## Cysteine synthase 1 (cys-17), Neurospora crassa [Q7RYW6]

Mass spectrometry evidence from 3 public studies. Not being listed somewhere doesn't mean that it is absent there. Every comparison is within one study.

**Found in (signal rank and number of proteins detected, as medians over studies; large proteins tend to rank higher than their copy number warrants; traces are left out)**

• cultured cells [no. 650 of 3200 (2 studies, 540 to 760)]
• mycelium [no. 710 of 3600 (1 study)]
• conidia [no. 730 of 3600 (1 study)]